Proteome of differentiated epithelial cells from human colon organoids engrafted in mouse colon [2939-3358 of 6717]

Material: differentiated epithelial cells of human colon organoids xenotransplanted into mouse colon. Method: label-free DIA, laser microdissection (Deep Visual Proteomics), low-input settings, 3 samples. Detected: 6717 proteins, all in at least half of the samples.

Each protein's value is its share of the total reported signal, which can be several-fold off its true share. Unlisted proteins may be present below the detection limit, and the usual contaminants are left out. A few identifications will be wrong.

rank,gene_name,description,amount (ppm),detected_in
2939,ABCF2,ATP-binding cassette sub-family F member 2,41,3/3
2940,TMEM167A,Protein kish-A,41,3/3
2941,CTTNBP2NL,CTTNBP2 N-terminal-like protein,41,3/3
2942,ADPRS,ADP-ribosylhydrolase ARH3,41,3/3
2943,EEFSEC,Selenocysteine-specific elongation factor,41,3/3
2944,ATP5MJ,"ATP synthase F(0) complex subunit j, mitochondrial",41,3/3
2945,UBA5,Ubiquitin-like modifier-activating enzyme 5,41,3/3
2946,EFNB1,Ephrin-B1,41,3/3
2947,ACACA,Acetyl-CoA carboxylase 1,41,3/3
2948,TKFC,Triokinase/FMN cyclase,41,3/3
2949,TAP1,Antigen peptide transporter 1,41,3/3
2950,NUP133,Nuclear pore complex protein Nup133,41,3/3
2951,HEATR5A,HEAT repeat-containing protein 5A,40,3/3
2952,GABARAPL2,Gamma-aminobutyric acid receptor-associated protein-like 2,40,3/3
2953,DHRS11,Dehydrogenase/reductase SDR family member 11,40,3/3
2954,BSPRY,B box and SPRY domain-containing protein,40,3/3
2955,SI,"Sucrase-isomaltase, intestinal",40,3/3
2956,VBP1,Prefoldin subunit 3,40,3/3
2957,CAPNS2,Calpain small subunit 2,40,2/3
2958,STX8,Syntaxin-8,40,3/3
2959,ANXA8,Annexin A8,40,3/3
2960,DPF2,Zinc finger protein ubi-d4,40,3/3
2961,ITGAM,Integrin alpha-M,40,3/3
2962,UBE2Z,Ubiquitin-conjugating enzyme E2 Z,40,3/3
2963,PRPF38B,Pre-mRNA-splicing factor 38B,40,3/3
2964,FAAH,Fatty-acid amide hydrolase 1,40,3/3
2965,GTF2F2,General transcription factor IIF subunit 2,40,3/3
2966,CHCHD6,MICOS complex subunit MIC25,40,3/3
2967,PCYT2,Ethanolamine-phosphate cytidylyltransferase,40,3/3
2968,WRNIP1,ATPase WRNIP1,40,3/3
2969,FCHO2,F-BAR domain only protein 2,40,3/3
2970,SCAMP2,Secretory carrier-associated membrane protein 2,40,3/3
2971,VPS53,Vacuolar protein sorting-associated protein 53 homolog,40,3/3
2972,PDLIM7,PDZ and LIM domain protein 7,40,3/3
2973,EXT2,Exostosin-2,40,3/3
2974,AMFR,E3 ubiquitin-protein ligase AMFR,40,3/3
2975,C1R,Complement C1r subcomponent,40,3/3
2976,TAOK3,Serine/threonine-protein kinase TAO3,40,3/3
2977,SEMA4B,Semaphorin-4B,40,3/3
2978,SMARCC1,SWI/SNF complex subunit SMARCC1,40,3/3
2979,PRRC2C,Protein PRRC2C,40,3/3
2980,GBF1,Golgi-specific brefeldin A-resistance guanine nucleotide exchange factor 1,40,3/3
2981,NAE1,NEDD8-activating enzyme E1 regulatory subunit,40,3/3
2982,ALG13,UDP-N-acetylglucosamine transferase subunit ALG13,40,3/3
2983,EIF3M,Eukaryotic translation initiation factor 3 subunit M,40,3/3
2984,RUFY2,RUN and FYVE domain-containing protein 2,40,3/3
2985,EXOC7,Exocyst complex component 7,40,3/3
2986,PPP5C,Serine/threonine-protein phosphatase 5,40,3/3
2987,LRPAP1,Alpha-2-macroglobulin receptor-associated protein,40,3/3
2988,STAT6,Signal transducer and activator of transcription 6,40,3/3
2989,JCHAIN,Immunoglobulin J chain,40,3/3
2990,ZFR,Zinc finger RNA-binding protein,40,3/3
2991,NELFCD,Negative elongation factor C/D,40,3/3
2992,HTATSF1,17S U2 SnRNP complex component HTATSF1,40,3/3
2993,FKBP10,Peptidyl-prolyl cis-trans isomerase FKBP10,40,3/3
2994,IRAK4,Interleukin-1 receptor-associated kinase 4,40,3/3
2995,SMPD3,Sphingomyelin phosphodiesterase 3,40,3/3
2996,CDC73,Parafibromin,40,3/3
2997,COPS7A,COP9 signalosome complex subunit 7a,40,3/3
2998,ENY2,Transcription and mRNA export factor ENY2,40,3/3
2999,GNAI1,Guanine nucleotide-binding protein G(i) subunit alpha-1,40,3/3
3000,CADPS,Calcium-dependent secretion activator 1,40,3/3
3001,IFT122,Intraflagellar transport protein 122 homolog,40,3/3
3002,SNX17,Sorting nexin-17,40,3/3
3003,DIP2B,Disco-interacting protein 2 homolog B,40,3/3
3004,PKN2,Serine/threonine-protein kinase N2,40,3/3
3005,NPL,N-acetylneuraminate lyase,40,3/3
3006,RBM10,RNA-binding protein 10,40,3/3
3007,RBM12B,RNA-binding protein 12B,40,3/3
3008,PTPN1,Tyrosine-protein phosphatase non-receptor type 1,40,3/3
3009,OGT,UDP-N-acetylglucosamine--peptide N-acetylglucosaminyltransferase 110 kDa subunit,40,3/3
3010,GIGYF2,GRB10-interacting GYF protein 2,40,3/3
3011,ZFPL1,Zinc finger protein-like 1,40,3/3
3012,BRIX1,Ribosome biogenesis protein BRX1 homolog,40,3/3
3013,UBE2E3,Ubiquitin-conjugating enzyme E2 E3,39,3/3
3014,CDHR5,Cadherin-related family member 5,39,3/3
3015,RNF213,E3 ubiquitin-protein ligase RNF213,39,3/3
3016,MRPL14,Large ribosomal subunit protein uL14m,39,3/3
3017,PLEKHA7,Pleckstrin homology domain-containing family A member 7,39,3/3
3018,COL17A1,Collagen alpha-1(XVII) chain,39,3/3
3019,EXOSC2,Exosome complex component RRP4,39,3/3
3020,ZNRD2,Protein ZNRD2,39,3/3
3021,AFG1L,AFG1-like ATPase,39,3/3
3022,VCAN,Versican core protein,39,3/3
3023,MTHFD1L,"Monofunctional C1-tetrahydrofolate synthase, mitochondrial",39,3/3
3024,C1S,Complement C1s subcomponent,39,3/3
3025,ANKHD1,Ankyrin repeat and KH domain-containing protein 1,39,3/3
3026,KBTBD11,Kelch repeat and BTB domain-containing protein 11,39,3/3
3027,PODXL,Podocalyxin,39,3/3
3028,EXOC8,Exocyst complex component 8,39,3/3
3029,COMMD9,COMM domain-containing protein 9,39,3/3
3030,PNKP,Bifunctional polynucleotide phosphatase/kinase,39,3/3
3031,DAB2IP,Disabled homolog 2-interacting protein,39,3/3
3032,ALG2,"Alpha-1,3/1,6-mannosyltransferase ALG2",39,3/3
3033,HARS2,"Histidine--tRNA ligase, mitochondrial",39,3/3
3034,PRPSAP1,Phosphoribosyl pyrophosphate synthase-associated protein 1,39,3/3
3035,PARS2,"Probable proline--tRNA ligase, mitochondrial",39,3/3
3036,OPRPN,Opiorphin prepropeptide,39,2/3
3037,DHCR24,Delta(24)-sterol reductase,39,3/3
3038,MRPS18B,Small ribosomal subunit protein mS40,39,3/3
3039,SDCBP2,Syntenin-2,39,3/3
3040,ELMO3,Engulfment and cell motility protein 3,39,3/3
3041,KCMF1,E3 ubiquitin-protein ligase KCMF1,39,3/3
3042,ABCF3,ATP-binding cassette sub-family F member 3,39,3/3
3043,KPNA2,Importin subunit alpha-1,39,3/3
3044,ECI2,Enoyl-CoA delta isomerase 2,39,3/3
3045,CBX5,Chromobox protein homolog 5,39,3/3
3046,SDC1,Syndecan-1,39,3/3
3047,CSNK2A2,Casein kinase II subunit alpha',39,3/3
3048,NUP43,Nucleoporin Nup43,39,3/3
3049,RECQL,ATP-dependent DNA helicase Q1,39,3/3
3050,FBLN2,Fibulin-2,39,3/3
3051,MAD2L1,Mitotic spindle assembly checkpoint protein MAD2A,39,3/3
3052,TTC19,"Tetratricopeptide repeat protein 19, mitochondrial",39,3/3
3053,LARP4B,La-related protein 4B,39,3/3
3054,CCDC25,Coiled-coil domain-containing protein 25,39,3/3
3055,PLVAP,Plasmalemma vesicle-associated protein,39,2/3
3056,ADH6,Alcohol dehydrogenase 6,39,3/3
3057,SMC2,Structural maintenance of chromosomes protein 2,39,3/3
3058,NEBL,Nebulette,39,3/3
3059,FAF1,FAS-associated factor 1,39,3/3
3060,OPLAH,5-oxoprolinase,39,3/3
3061,AKR1C2,Aldo-keto reductase family 1 member C2,39,3/3
3062,EXOSC7,Exosome complex component RRP42,39,3/3
3063,HTT,Huntingtin,39,3/3
3064,ERGIC3,Endoplasmic reticulum-Golgi intermediate compartment protein 3,39,3/3
3065,RTCA,RNA 3'-terminal phosphate cyclase,39,3/3
3066,COLEC12,Collectin-12,39,3/3
3067,THBS4,Thrombospondin-4,39,3/3
3068,ST3GAL4,"CMP-N-acetylneuraminate-beta-galactosamide-alpha-2,3-sialyltransferase 4",39,3/3
3069,CLPTM1L,Lipid scramblase CLPTM1L,39,3/3
3070,HMGN5,High mobility group nucleosome-binding domain-containing protein 5,38,3/3
3071,PIK3C2A,Phosphatidylinositol 4-phosphate 3-kinase C2 domain-containing subunit alpha,38,3/3
3072,OS9,Protein OS-9,38,3/3
3073,RDX,Radixin,38,3/3
3074,MAP2K6,Dual specificity mitogen-activated protein kinase kinase 6,38,3/3
3075,NEMF,Ribosome quality control complex subunit NEMF,38,3/3
3076,SRP72,Signal recognition particle subunit SRP72,38,3/3
3077,PSMB9,Proteasome subunit beta type-9,38,3/3
3078,ZRANB2,Zinc finger Ran-binding domain-containing protein 2,38,3/3
3079,BSDC1,BSD domain-containing protein 1,38,3/3
3080,GCLM,Glutamate--cysteine ligase regulatory subunit,38,3/3
3081,BLVRA,Biliverdin reductase A,38,3/3
3082,TRIM29,Tripartite motif-containing protein 29,38,3/3
3083,SEC24B,Protein transport protein Sec24B,38,3/3
3084,BPHL,Serine hydrolase BPHL,38,3/3
3085,RAB8B,Ras-related protein Rab-8B,38,3/3
3086,ZNF326,DBIRD complex subunit ZNF326,38,3/3
3087,SELENOF,Selenoprotein F,38,3/3
3088,METAP2,Methionine aminopeptidase 2,38,3/3
3089,ACBD5,Acyl-CoA-binding domain-containing protein 5,38,3/3
3090,PC,"Pyruvate carboxylase, mitochondrial",38,3/3
3091,NIF3L1,NIF3-like protein 1,38,3/3
3092,PPIP5K2,Inositol hexakisphosphate and diphosphoinositol-pentakisphosphate kinase 2,38,3/3
3093,STOM,Stomatin,38,3/3
3094,SELENOH,Selenoprotein H,38,3/3
3095,DENND2D,DENN domain-containing protein 2D,38,3/3
3096,SPON1,Spondin-1,38,3/3
3097,PYCR3,Pyrroline-5-carboxylate reductase 3,38,3/3
3098,PDLIM4,PDZ and LIM domain protein 4,38,3/3
3099,UBE3C,Ubiquitin-protein ligase E3C,38,3/3
3100,RO60,RNA-binding protein RO60,38,3/3
3101,WDR18,WD repeat-containing protein 18,38,3/3
3102,PES1,Pescadillo homolog,38,3/3
3103,GATAD2A,Transcriptional repressor p66-alpha,38,3/3
3104,EGFR,Epidermal growth factor receptor,38,3/3
3105,MFAP1,Microfibrillar-associated protein 1,38,3/3
3106,VPS52,Vacuolar protein sorting-associated protein 52 homolog,38,3/3
3107,DAPK3,Death-associated protein kinase 3,38,3/3
3108,DUSP3,Dual specificity protein phosphatase 3,38,3/3
3109,SRP54,Signal recognition particle subunit SRP54,38,3/3
3110,SREK1,Splicing regulatory glutamine/lysine-rich protein 1,38,3/3
3111,NPEPL1,Probable aminopeptidase NPEPL1,38,3/3
3112,TMX2,Thioredoxin-related transmembrane protein 2,38,3/3
3113,SNX15,Sorting nexin-15,38,3/3
3114,VPS35L,VPS35 endosomal protein-sorting factor-like,38,3/3
3115,MRI1,Methylthioribose-1-phosphate isomerase,38,3/3
3116,BLOC1S3,Biogenesis of lysosome-related organelles complex 1 subunit 3,38,3/3
3117,MRPL54,Large ribosomal subunit protein mL54,38,3/3
3118,TUBB1,Tubulin beta-1 chain,38,3/3
3119,PDCD11,Protein RRP5 homolog,38,3/3
3120,BET1L,BET1-like protein,38,3/3
3121,NRDC,Nardilysin,38,3/3
3122,SWAP70,Switch-associated protein 70,38,3/3
3123,MT-ND2,NADH-ubiquinone oxidoreductase chain 2,38,3/3
3124,STAU1,Double-stranded RNA-binding protein Staufen homolog 1,38,3/3
3125,SIN3A,Paired amphipathic helix protein Sin3a,38,3/3
3126,NCK2,Cytoplasmic protein NCK2,38,3/3
3127,LEMD3,Inner nuclear membrane protein Man1,38,3/3
3128,PDS5B,Sister chromatid cohesion protein PDS5 homolog B,37,3/3
3129,CDKN2AIP,CDKN2A-interacting protein,37,3/3
3130,GPNMB,Transmembrane glycoprotein NMB,37,2/3
3131,TCOF1,Treacle protein,37,3/3
3132,MAP2K4,Dual specificity mitogen-activated protein kinase kinase 4,37,3/3
3133,ARFGAP1,ADP-ribosylation factor GTPase-activating protein 1,37,3/3
3134,SLTM,SAFB-like transcription modulator,37,3/3
3135,NECTIN2,Nectin-2,37,3/3
3136,PGP,Glycerol-3-phosphate phosphatase,37,3/3
3137,RFLNA,Refilin-A,37,3/3
3138,PLCD1,"1-phosphatidylinositol 4,5-bisphosphate phosphodiesterase delta-1",37,3/3
3139,MYO15B,Unconventional myosin-XVB,37,3/3
3140,ZDHHC13,Palmitoyltransferase ZDHHC13,37,3/3
3141,PEX14,Peroxisomal membrane protein PEX14,37,3/3
3142,IGFBP2,Insulin-like growth factor-binding protein 2,37,3/3
3143,BAG2,BAG family molecular chaperone regulator 2,37,3/3
3144,CD46,Membrane cofactor protein,37,3/3
3145,DDB2,DNA damage-binding protein 2,37,3/3
3146,ABCB1,ATP-dependent translocase ABCB1,37,3/3
3147,CD2BP2,CD2 antigen cytoplasmic tail-binding protein 2,37,3/3
3148,KPNA6,Importin subunit alpha-7,37,3/3
3149,GIMAP4,GTPase IMAP family member 4,37,2/3
3150,FAM98C,Protein FAM98C,37,3/3
3151,XAB2,Pre-mRNA-splicing factor SYF1,37,3/3
3152,SORBS1,Sorbin and SH3 domain-containing protein 1,37,3/3
3153,POLR2H,"DNA-directed RNA polymerases I, II, and III subunit RPABC3",37,3/3
3154,THOC3,THO complex subunit 3,37,3/3
3155,WIPF1,WAS/WASL-interacting protein family member 1,37,3/3
3156,RNF20,E3 ubiquitin-protein ligase BRE1A,37,3/3
3157,ENO3,Beta-enolase,37,3/3
3158,FMNL1,Formin-like protein 1,37,2/3
3159,MUC1,Mucin-1,37,3/3
3160,PPFIA1,Liprin-alpha-1,37,3/3
3161,RHPN2,Rhophilin-2,37,3/3
3162,UBE4A,Ubiquitin conjugation factor E4 A,37,3/3
3163,EDC3,Enhancer of mRNA-decapping protein 3,37,3/3
3164,RFC5,Replication factor C subunit 5,37,3/3
3165,PAF1,RNA polymerase II-associated factor 1 homolog,37,3/3
3166,USE1,Vesicle transport protein USE1,37,3/3
3167,TPD52L1,Tumor protein D53,37,3/3
3168,NACC1,Nucleus accumbens-associated protein 1,37,3/3
3169,COMTD1,Catechol O-methyltransferase domain-containing protein 1,37,3/3
3170,TAF7,Transcription initiation factor TFIID subunit 7,37,3/3
3171,CNOT3,CCR4-NOT transcription complex subunit 3,37,3/3
3172,COPS8,COP9 signalosome complex subunit 8,37,3/3
3173,SIGIRR,Single Ig IL-1-related receptor,37,3/3
3174,AARSD1,Alanyl-tRNA editing protein Aarsd1,37,3/3
3175,EXOSC10,Exosome complex component 10,37,3/3
3176,GOSR1,Golgi SNAP receptor complex member 1,37,3/3
3177,GNPNAT1,Glucosamine 6-phosphate N-acetyltransferase,37,3/3
3178,AARS2,"Alanine--tRNA ligase, mitochondrial",37,3/3
3179,ATR,Serine/threonine-protein kinase ATR,37,3/3
3180,DIS3,Exosome complex exonuclease RRP44,37,3/3
3181,FBXO22,F-box only protein 22,37,3/3
3182,TBC1D4,TBC1 domain family member 4,37,3/3
3183,SEC62,Translocation protein SEC62,37,3/3
3184,SCPEP1,Retinoid-inducible serine carboxypeptidase,37,3/3
3185,TMEM70,"Transmembrane protein 70, mitochondrial",37,3/3
3186,EFEMP1,EGF-containing fibulin-like extracellular matrix protein 1,37,3/3
3187,STAM2,Signal transducing adapter molecule 2,37,3/3
3188,TOM1L1,TOM1-like protein 1,37,3/3
3189,SVIL,Supervillin,37,3/3
3190,WDR82,WD repeat-containing protein 82,37,3/3
3191,ELMOD2,ELMO domain-containing protein 2,37,3/3
3192,FLAD1,FAD synthase,37,3/3
3193,NCK1,SH2/SH3 adapter protein NCK1,37,3/3
3194,UGT2A2,UDP-glucuronosyltransferase 2A2,37,3/3
3195,NUP153,Nuclear pore complex protein Nup153,37,3/3
3196,MICU1,"Calcium uptake protein 1, mitochondrial",36,3/3
3197,SLAIN2,SLAIN motif-containing protein 2,36,3/3
3198,HSPA4L,Heat shock 70 kDa protein 4L,36,3/3
3199,PDS5A,Sister chromatid cohesion protein PDS5 homolog A,36,3/3
3200,NRAS,GTPase NRas,36,3/3
3201,APOD,Apolipoprotein D,36,3/3
3202,FILIP1L,Filamin A-interacting protein 1-like,36,3/3
3203,MAGED2,Melanoma-associated antigen D2,36,3/3
3204,CHMP4A,Charged multivesicular body protein 4a,36,3/3
3205,ZCCHC8,Zinc finger CCHC domain-containing protein 8,36,3/3
3206,BLOC1S2,Biogenesis of lysosome-related organelles complex 1 subunit 2,36,3/3
3207,ACAP2,"Arf-GAP with coiled-coil, ANK repeat and PH domain-containing protein 2",36,3/3
3208,RPRD1A,Regulation of nuclear pre-mRNA domain-containing protein 1A,36,3/3
3209,ARFGEF2,Brefeldin A-inhibited guanine nucleotide-exchange protein 2,36,3/3
3210,MRPL2,Large ribosomal subunit protein uL2m,36,3/3
3211,KDM1A,Lysine-specific histone demethylase 1A,36,3/3
3212,TRAPPC8,Trafficking protein particle complex subunit 8,36,3/3
3213,COQ7,"NADPH-dependent 3-demethoxyubiquinone 3-hydroxylase, mitochondrial",36,3/3
3214,AAAS,Aladin,36,3/3
3215,PBRM1,Protein polybromo-1,36,3/3
3216,P4HA2,Prolyl 4-hydroxylase subunit alpha-2,36,3/3
3217,MRPL57,Large ribosomal subunit protein mL63,36,3/3
3218,GLB1,Beta-galactosidase,36,3/3
3219,RPA3,Replication protein A 14 kDa subunit,36,3/3
3220,THYN1,Thymocyte nuclear protein 1,36,3/3
3221,ATG3,Ubiquitin-like-conjugating enzyme ATG3,36,3/3
3222,PPIL3,Peptidyl-prolyl cis-trans isomerase-like 3,36,3/3
3223,APOOL,MICOS complex subunit MIC27,36,3/3
3224,CLIC6,Chloride intracellular channel protein 6,36,3/3
3225,GBE1,"1,4-alpha-glucan-branching enzyme",36,3/3
3226,SEC13,Protein SEC13 homolog,36,3/3
3227,REPS1,RalBP1-associated Eps domain-containing protein 1,36,3/3
3228,MYG1,MYG1 exonuclease,36,3/3
3229,AFAP1L2,Actin filament-associated protein 1-like 2,36,2/3
3230,NCOR1,Nuclear receptor corepressor 1,36,3/3
3231,CCDC90B,"Coiled-coil domain-containing protein 90B, mitochondrial",36,3/3
3232,KALRN,Kalirin,36,3/3
3233,GAA,Lysosomal alpha-glucosidase,36,3/3
3234,ASCC1,Activating signal cointegrator 1 complex subunit 1,36,3/3
3235,NEK7,Serine/threonine-protein kinase Nek7,36,3/3
3236,DCTN6,Dynactin subunit 6,36,3/3
3237,NT5C2,Cytosolic purine 5'-nucleotidase,36,3/3
3238,SH2D4A,SH2 domain-containing protein 4A,36,3/3
3239,XPC,DNA repair protein complementing XP-C cells,36,3/3
3240,EFCAB6,EF-hand calcium-binding domain-containing protein 6,36,2/3
3241,SCO2,"Protein SCO2 homolog, mitochondrial",36,3/3
3242,FNBP1L,Formin-binding protein 1-like,36,3/3
3243,ASPSCR1,Tether containing UBX domain for GLUT4,36,3/3
3244,ALDH3A1,"Aldehyde dehydrogenase, dimeric NADP-preferring",36,3/3
3245,RBM15,RNA-binding protein 15,36,3/3
3246,CLTCL1,Clathrin heavy chain 2,36,2/3
3247,MRPL53,Large ribosomal subunit protein mL53,36,3/3
3248,TMTC3,Protein O-mannosyl-transferase TMTC3,36,3/3
3249,GTF2F1,General transcription factor IIF subunit 1,36,3/3
3250,EMC4,ER membrane protein complex subunit 4,36,3/3
3251,STK10,Serine/threonine-protein kinase 10,36,3/3
3252,SMCHD1,Structural maintenance of chromosomes flexible hinge domain-containing protein 1,36,3/3
3253,LAMTOR3,Ragulator complex protein LAMTOR3,36,3/3
3254,EPB41,Protein 4.1,36,3/3
3255,ATOX1,Copper transport protein ATOX1,36,3/3
3256,SPEN,Msx2-interacting protein,36,3/3
3257,ORC4,Origin recognition complex subunit 4,36,3/3
3258,WASHC4,WASH complex subunit 4,36,3/3
3259,TBX3,T-box transcription factor TBX3,36,3/3
3260,EPB41L4B,Band 4.1-like protein 4B,36,3/3
3261,PARD6B,Partitioning defective 6 homolog beta,36,3/3
3262,CSTF1,Cleavage stimulation factor subunit 1,36,3/3
3263,FASTKD5,"FAST kinase domain-containing protein 5, mitochondrial",36,3/3
3264,UTRN,Utrophin,36,3/3
3265,DGKA,Diacylglycerol kinase alpha,36,3/3
3266,KDSR,3-ketodihydrosphingosine reductase,36,3/3
3267,KPNA1,Importin subunit alpha-5,35,3/3
3268,UBA6,Ubiquitin-like modifier-activating enzyme 6,35,3/3
3269,UBE2G2,Ubiquitin-conjugating enzyme E2 G2,35,3/3
3270,NUDT6,Nucleoside diphosphate-linked moiety X motif 6,35,3/3
3271,TMEM132A,Transmembrane protein 132A,35,2/3
3272,MRPL21,Large ribosomal subunit protein bL21m,35,3/3
3273,NBAS,NBAS subunit of NRZ tethering complex,35,3/3
3274,SURF6,Surfeit locus protein 6,35,3/3
3275,DST,Dystonin,35,3/3
3276,ESS2,Splicing factor ESS-2 homolog,35,3/3
3277,LANCL2,LanC-like protein 2,35,3/3
3278,GOLPH3,Golgi phosphoprotein 3,35,3/3
3279,UBXN4,UBX domain-containing protein 4,35,3/3
3280,ARHGAP12,Rho GTPase-activating protein 12,35,3/3
3281,PRCP,Lysosomal Pro-X carboxypeptidase,35,3/3
3282,YLPM1,YLP motif-containing protein 1,35,3/3
3283,ITCH,E3 ubiquitin-protein ligase Itchy homolog,35,3/3
3284,AGRN,Agrin,35,3/3
3285,CENPE,Centromere-associated protein E,35,2/3
3286,MAN2A2,Alpha-mannosidase 2x,35,3/3
3287,AKAP13,A-kinase anchor protein 13,35,3/3
3288,GTF2B,Transcription initiation factor IIB,35,3/3
3289,NAA50,N-alpha-acetyltransferase 50,35,3/3
3290,L2HGDH,"L-2-hydroxyglutarate dehydrogenase, mitochondrial",35,3/3
3291,AMACR,Alpha-methylacyl-CoA racemase,35,3/3
3292,ATG7,Ubiquitin-like modifier-activating enzyme ATG7,35,3/3
3293,KIF2A,Kinesin-like protein KIF2A,35,3/3
3294,IREB2,Iron-responsive element-binding protein 2,35,3/3
3295,GBP2,Guanylate-binding protein 2,35,3/3
3296,MCAT,"Malonyl-CoA-acyl carrier protein transacylase, mitochondrial",35,3/3
3297,NOSIP,Nitric oxide synthase-interacting protein,35,3/3
3298,TBL2,Transducin beta-like protein 2,35,3/3
3299,PPFIBP2,Liprin-beta-2,35,3/3
3300,TAF15,TATA-binding protein-associated factor 2N,35,3/3
3301,DMD,Dystrophin,35,3/3
3302,EXOSC4,Exosome complex component RRP41,35,3/3
3303,MAPKAPK2,MAP kinase-activated protein kinase 2,35,3/3
3304,MRPS15,Small ribosomal subunit protein uS15m,35,3/3
3305,PFDN4,Prefoldin subunit 4,35,3/3
3306,MRPS9,Small ribosomal subunit protein uS9m,35,3/3
3307,ANKFY1,Rabankyrin-5,35,3/3
3308,TTC1,Tetratricopeptide repeat protein 1,35,3/3
3309,CDK2,Cyclin-dependent kinase 2,35,3/3
3310,COMMD10,COMM domain-containing protein 10,35,3/3
3311,DLG3,Disks large homolog 3,35,3/3
3312,RAP1GDS1,Rap1 GTPase-GDP dissociation stimulator 1,35,3/3
3313,SGCD,Delta-sarcoglycan,35,3/3
3314,GPALPP1,GPALPP motifs-containing protein 1,35,3/3
3315,NXF1,Nuclear RNA export factor 1,35,3/3
3316,EPS8L1,Epidermal growth factor receptor kinase substrate 8-like protein 1,35,3/3
3317,NSD3,Histone-lysine N-methyltransferase NSD3,35,2/3
3318,MBD2,Methyl-CpG-binding domain protein 2,35,3/3
3319,FKBP15,FK506-binding protein 15,35,3/3
3320,PNPO,Pyridoxine-5'-phosphate oxidase,35,3/3
3321,SCAF4,SR-related and CTD-associated factor 4,35,3/3
3322,TBC1D17,TBC1 domain family member 17,35,3/3
3323,ATAD1,Outer mitochondrial transmembrane helix translocase,35,3/3
3324,DMAC2L,"ATP synthase subunit s, mitochondrial",35,3/3
3325,DNAJB4,DnaJ homolog subfamily B member 4,35,3/3
3326,THOP1,Thimet oligopeptidase,35,3/3
3327,CTNNBL1,Beta-catenin-like protein 1,35,3/3
3328,RRM1,Ribonucleoside-diphosphate reductase large subunit,35,3/3
3329,DTD1,D-aminoacyl-tRNA deacylase 1,35,3/3
3330,TBC1D22A,TBC1 domain family member 22A,35,3/3
3331,NCOA5,Nuclear receptor coactivator 5,35,3/3
3332,CARMIL2,"Capping protein, Arp2/3 and myosin-I linker protein 2",35,3/3
3333,MMS19,MMS19 nucleotide excision repair protein homolog,34,3/3
3334,CARM1,Histone-arginine methyltransferase CARM1,34,3/3
3335,DHRS9,Dehydrogenase/reductase SDR family member 9,34,3/3
3336,HDAC6,Protein deacetylase HDAC6,34,3/3
3337,LIG3,DNA ligase 3,34,3/3
3338,TINAGL1,Tubulointerstitial nephritis antigen-like,34,3/3
3339,YIPF3,Protein YIPF3,34,3/3
3340,SRPK2,SRSF protein kinase 2,34,3/3
3341,USP8,Ubiquitin carboxyl-terminal hydrolase 8,34,3/3
3342,GFM2,"Ribosome-releasing factor 2, mitochondrial",34,3/3
3343,SELENOS,Selenoprotein S,34,3/3
3344,LIMD1,LIM domain-containing protein 1,34,3/3
3345,SUN1,SUN domain-containing protein 1,34,3/3
3346,SNRPC,U1 small nuclear ribonucleoprotein C,34,3/3
3347,SYMPK,Symplekin,34,3/3
3348,SLC16A1,Monocarboxylate transporter 1,34,3/3
3349,SDF2L1,Stromal cell-derived factor 2-like protein 1,34,3/3
3350,SCAMP3,Secretory carrier-associated membrane protein 3,34,3/3
3351,CCDC68,Coiled-coil domain-containing protein 68,34,3/3
3352,CAMSAP3,Calmodulin-regulated spectrin-associated protein 3,34,3/3
3353,TMEM45B,Transmembrane protein 45B,34,3/3
3354,ELOVL7,Very long chain fatty acid elongase 7,34,3/3
3355,MTIF2,"Translation initiation factor IF-2, mitochondrial",34,3/3
3356,KGD4,Alpha-ketoglutarate dehydrogenase component 4,34,3/3
3357,PPP1R2,Protein phosphatase inhibitor 2,34,3/3
3358,BACC1,BPTF-associated chromatin complex component 1,34,3/3